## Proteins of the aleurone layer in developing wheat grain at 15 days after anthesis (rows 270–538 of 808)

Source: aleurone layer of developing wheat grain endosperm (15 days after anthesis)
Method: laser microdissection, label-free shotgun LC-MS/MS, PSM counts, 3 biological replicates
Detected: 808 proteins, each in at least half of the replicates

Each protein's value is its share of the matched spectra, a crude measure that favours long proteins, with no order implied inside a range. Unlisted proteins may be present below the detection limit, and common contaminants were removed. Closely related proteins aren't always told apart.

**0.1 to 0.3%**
Gene or accession	Protein
P08489	Glutenin, high molecular weight subunit PW212

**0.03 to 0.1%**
Id	Protein
A0A096UL74	Diacylglycerol kinase
A0A1D5RTA6	Uncharacterized protein
A0A1D5RWU1	Uncharacterized protein
A0A1D5RXL0	Uncharacterized protein
A0A1D5S422	Uncharacterized protein
A0A1D5S737	Uncharacterized protein
A0A1D5S955	Uncharacterized protein
A0A1D5SA32	Uncharacterized protein
A0A1D5SAE3	60S ribosomal protein L18a
A0A1D5SCE1	Uncharacterized protein
A0A1D5SDE2	Uncharacterized protein
A0A1D5SEZ4	Uncharacterized protein
A0A1D5SI36	Proteasome subunit beta type
A0A1D5SLH1	Uncharacterized protein
A0A1D5SNH7	Uncharacterized protein
A0A1D5SNU7	Uncharacterized protein
A0A1D5SQU7	V-type proton ATPase subunit C
A0A1D5SWQ8	Uncharacterized protein
A0A1D5SY62	Uncharacterized protein
A0A1D5T0L5	Uncharacterized protein
A0A1D5T0R1	Uncharacterized protein
A0A1D5T0X2	Uncharacterized protein
A0A1D5T9N4	Uncharacterized protein
A0A1D5TAJ5	Uncharacterized protein
A0A1D5TD62	Uncharacterized protein
A0A1D5TE37	Uncharacterized protein
A0A1D5TFM6	Uncharacterized protein
A0A1D5TKT7	Uncharacterized protein
A0A1D5TLB5	Pyruvate kinase
A0A1D5TLL5	Uncharacterized protein
A0A1D5TRU3	Uncharacterized protein
A0A1D5TVK5	Uncharacterized protein
A0A1D5TVP4	Uncharacterized protein
A0A1D5TZE6	Uncharacterized protein
A0A1D5U1A3	Uncharacterized protein
A0A1D5UC08	Uncharacterized protein
A0A1D5UDE7	Uncharacterized protein
A0A1D5UGI3	Uncharacterized protein
A0A1D5UH41	Uncharacterized protein
A0A1D5UT81	Uncharacterized protein
A0A1D5UW17	Zeta-carotene desaturase
A0A1D5UYD0	Uncharacterized protein
A0A1D5V0M2	Uncharacterized protein
A0A1D5V0V2	Uncharacterized protein
A0A1D5V3H4	Uncharacterized protein
A0A1D5V4H4	Uncharacterized protein
A0A1D5V7B4	Uncharacterized protein
A0A1D5V885	Uncharacterized protein
A0A1D5V9I0	Uncharacterized protein
A0A1D5VBL5	Uncharacterized protein
A0A1D5VEG0	Uncharacterized protein
A0A1D5VF80	Uncharacterized protein
A0A1D5VHJ6	Uncharacterized protein
A0A1D5VHW0	Uncharacterized protein
A0A1D5VIX9	Uncharacterized protein
A0A1D5VJV5	Uncharacterized protein
A0A1D5VK82	Uncharacterized protein
A0A1D5VLG1	Uncharacterized protein
A0A1D5VLH6	Uncharacterized protein
A0A1D5VLL6	Uncharacterized protein
A0A1D5VT74	Fructose-bisphosphate aldolase
A0A1D5W2P2	Uncharacterized protein
A0A1D5W5M2	Uncharacterized protein
A0A1D5W5U9	Uncharacterized protein
A0A1D5W7B4	Uncharacterized protein
A0A1D5W8I7	Uncharacterized protein
A0A1D5W9W3	Pyruvate kinase
A0A1D5WA93	Uncharacterized protein
A0A1D5WD42	Uncharacterized protein
A0A1D5WIA8	Uncharacterized protein
A0A1D5WLK3	Uncharacterized protein
A0A1D5WML9	Uncharacterized protein
A0A1D5WN94	Beta-adaptin-like protein
A0A1D5WTW7	Uncharacterized protein
A0A1D5WVQ8	Uncharacterized protein
A0A1D5WWH1	Uncharacterized protein
A0A1D5WWI8	Uncharacterized protein
A0A1D5WXK4	Uncharacterized protein
A0A1D5X245	Uncharacterized protein
A0A1D5X2B3	Uncharacterized protein
A0A1D5X433	Uncharacterized protein
A0A1D5X7C5	Protein disulfide-isomerase
A0A1D5X8T9	Uncharacterized protein
A0A1D5XB89	Uncharacterized protein
A0A1D5XC38	Uncharacterized protein
A0A1D5XC60	Uncharacterized protein
A0A1D5XEW1	Proteasome subunit alpha type
A0A1D5XF28	Uncharacterized protein
A0A1D5XFF9	Uncharacterized protein
A0A1D5XHB3	Uncharacterized protein
A0A1D5XPY3	Uncharacterized protein
A0A1D5XQ87	Alanine--tRNA ligase
A0A1D5XQV1	Fructose-bisphosphate aldolase
A0A1D5XS10	Uncharacterized protein
A0A1D5XUI4	Uncharacterized protein
A0A1D5XUJ1	40S ribosomal protein S21
A0A1D5XV37	Uncharacterized protein
A0A1D5XVG2	Uncharacterized protein
A0A1D5XX02	Uncharacterized protein
A0A1D5XXY5	Uncharacterized protein
A0A1D5XZK2	Uncharacterized protein
A0A1D5Y0P8	Translocase of chloroplast
A0A1D5Y103	Purple acid phosphatase
A0A1D5Y2T1	Coatomer subunit alpha
A0A1D5Y368	Uncharacterized protein
A0A1D5Y4J9	Uncharacterized protein
A0A1D5Y4R6	Non-specific serine/threonine protein kinase
A0A1D5Y8D8	Uncharacterized protein
A0A1D5YCY0	Methyltransferase
A0A1D5YEH2	Uncharacterized protein
A0A1D5YF58	Lysine--tRNA ligase
A0A1D5YIV6	Uncharacterized protein
A0A1D5YJ51	Uncharacterized protein
A0A1D5YM25	Purple acid phosphatase
A0A1D5YMU2	Uncharacterized protein
A0A1D5YNH1	Signal recognition particle subunit SRP68
A0A1D5YR68	Uncharacterized protein
A0A1D5YTC3	Uncharacterized protein
A0A1D5YVL0	Glutathione synthetase
A0A1D5YX75	Uncharacterized protein
A0A1D5YXC6	Uncharacterized protein
A0A1D5YYC3	Uncharacterized protein
A0A1D5YYQ5	Uncharacterized protein
A0A1D5YZH3	Citrate synthase
A0A1D5Z0L3	Mitochondrial Rho GTPase
A0A1D5Z199	Uncharacterized protein
A0A1D5Z614	Tubulin alpha chain
A0A1D5Z6D4	Uncharacterized protein
A0A1D5ZA67	Uncharacterized protein
A0A1D5ZBG0	Uncharacterized protein
A0A1D5ZG58	Uncharacterized protein
A0A1D5ZHV2	Uncharacterized protein
A0A1D5ZHZ2	Uncharacterized protein
A0A1D5ZKG3	Uncharacterized protein
A0A1D5ZN88	Uncharacterized protein
A0A1D5ZQW2	Uncharacterized protein
A0A1D5ZTK8	Uncharacterized protein
A0A1D5ZTV0	Uncharacterized protein
A0A1D5ZXA5	Uncharacterized protein
A0A1D5ZZT9	Uncharacterized protein
A0A1D6A4N1	Uncharacterized protein
A0A1D6A860	Uncharacterized protein
A0A1D6AAQ2	Elongation factor Tu
A0A1D6ABW2	Uncharacterized protein
A0A1D6AC93	DNA helicase
A0A1D6AGT9	Phosphoglycerate kinase
A0A1D6AIF0	Citrate synthase
A0A1D6AIH2	Uncharacterized protein
A0A1D6APV3	Uncharacterized protein
A0A1D6AW80	Protein arginine N-methyltransferase
A0A1D6AWA4	Uncharacterized protein
A0A1D6AXG8	Uncharacterized protein
A0A1D6B2C5	Uncharacterized protein
A0A1D6B3S5	Uncharacterized protein
A0A1D6B4X5	Uncharacterized protein
A0A1D6B662	Uncharacterized protein
A0A1D6B9X5	Uncharacterized protein
A0A1D6BCA6	Uncharacterized protein
A0A1D6BD27	Uncharacterized protein
A0A1D6BHG3	Transmembrane 9 superfamily member
A0A1D6BJ78	Uncharacterized protein
A0A1D6BLG1	Uncharacterized protein
A0A1D6BLJ0	Uncharacterized protein
A0A1D6BMS5	Uncharacterized protein
A0A1D6BNA7	Uncharacterized protein
A0A1D6BNR2	Uncharacterized protein
A0A1D6BPU7	Uncharacterized protein
A0A1D6BRW0	Uncharacterized protein
A0A1D6BS59	Uncharacterized protein
A0A1D6BVK1	Uncharacterized protein
A0A1D6BVL3	Uncharacterized protein
A0A1D6BWD3	Uncharacterized protein
A0A1D6BYN3	Uncharacterized protein
A0A1D6C2C1	Uncharacterized protein
A0A1D6C4H9	Uncharacterized protein
A0A1D6CDM3	Sucrose synthase
A0A1D6CII9	Uncharacterized protein
A0A1D6CJD7	Uncharacterized protein
A0A1D6CK38	Uncharacterized protein
A0A1D6CKL0	Uncharacterized protein
A0A1D6CL77	Uncharacterized protein
A0A1D6CQP0	Nicalin
A0A1D6CRL9	Uncharacterized protein
A0A1D6CST6	Phosphoglycerate kinase
A0A1D6CVX8	Uncharacterized protein
A0A1D6CWR2	Uncharacterized protein
A0A1D6D1B6	Uncharacterized protein
A0A1D6D2A0	Uncharacterized protein
A0A1D6D384	Uncharacterized protein
A0A1D6D3Z1	Uncharacterized protein
A0A1D6D6A1	Uncharacterized protein
A0A1D6DE65	Threonine dehydratase
A0A1D6DEM6	Uncharacterized protein
A0A1D6DKR9	Uncharacterized protein
A0A1D6DLT8	Uncharacterized protein
A0A1D6DLV4	Uncharacterized protein
A0A1D6DMS2	Uncharacterized protein
A0A1D6RDS0	Uncharacterized protein
A0A1D6RDT6	Uncharacterized protein
A0A1D6RFP2	Uncharacterized protein
A0A1D6RJF3	Uncharacterized protein
A0A1D6RJV6	Uncharacterized protein
A0A1D6RL89	Uncharacterized protein
A0A1D6RLH8	Uncharacterized protein
A0A1D6RN27	Uncharacterized protein
A0A1D6RWI3	Uncharacterized protein
A0A1D6S123	Uncharacterized protein
A0A1D6S129	Uncharacterized protein
A0A1D6S1X0	Uncharacterized protein
A0A1D6S2X2	Uncharacterized protein
A0A1D6S992	Uncharacterized protein
A0A1D6S9P2	Annexin
A0A1D6SCT1	Uncharacterized protein
A0A1D6SE58	Uncharacterized protein
ACT-1	Actin
CBP2	Serine carboxypeptidase 2
eIF3g	Eukaryotic translation initiation factor 3 subunit G
Gli-1	Gamma-gliadin
Hsp90.1-B1	Heat shock protein 90
lmw-gs	LMW-glutenin P3-6
LOC123052083	40S ribosomal protein SA
LOC123053567	Uncharacterized protein
LOC123080685	Pyrroline-5-carboxylate reductase
LOC123096658	Protein transport protein Sec61 subunit beta
LOC123097498	40S ribosomal protein S21
LOC123139912	SNARE
LOC123149003	T-complex protein 1 subunit alpha
LOC123149342	Glutaredoxin domain-containing protein
LOC123180528	40S ribosomal protein S4
LOC123188239	SEC7 domain-containing protein
nad9	30 kDa subunit of complex I NADH dehydrogenase
NAS9-A	Nicotianamine synthase
P08823	RuBisCO large subunit-binding protein subunit alpha, chloroplastic
P12782	Phosphoglycerate kinase, chloroplastic
PFP-ALPHA	Pyrophosphate--fructose 6-phosphate 1-phosphotransferase subunit alpha
PFP-BETA	Pyrophosphate--fructose 6-phosphate 1-phosphotransferase subunit beta
rbcL	Ribulose bisphosphate carboxylase large chain
TaALAD1a	Delta-aminolevulinic acid dehydratase
TaSAG8	3-ketoacyl-CoA thiolase-like protein
TRAES_3BF047700020CFD_c1	GB1/RHD3-type G domain-containing protein
TRAES_3BF078000020CFD_c1	Uncharacterized protein
TUBA-5D	Tubulin alpha chain
UBA1	Ubiquitin-activating enzyme E1 1
W4ZTR7	Proteasome subunit beta type
W5AMP7	Uncharacterized protein
W5AS54	Uncharacterized protein
W5ATQ6	Uncharacterized protein
W5BNP0	Uncharacterized protein
W5BP23	Uncharacterized protein
W5BPQ7	Uncharacterized protein
W5CNH7	Uncharacterized protein
W5DU51	Uncharacterized protein
W5E0U1	Uncharacterized protein
W5E6K6	Uncharacterized protein
W5ECA4	Uncharacterized protein
W5EDW1	Uncharacterized protein
W5EU16	Cysteine proteinase inhibitor
W5F377	Polyadenylate-binding protein
W5F6Q2	Uncharacterized protein
W5FAL7	Uncharacterized protein
W5FR58	Uncharacterized protein
W5FSY8	Homoserine dehydrogenase
W5FY62	Glucose-6-phosphate isomerase
W5GAC6	Annexin
W5GC44	Uncharacterized protein
W5H3B0	Uncharacterized protein
W5H3N4	Proteasome subunit alpha type
W5H7C3	Uncharacterized protein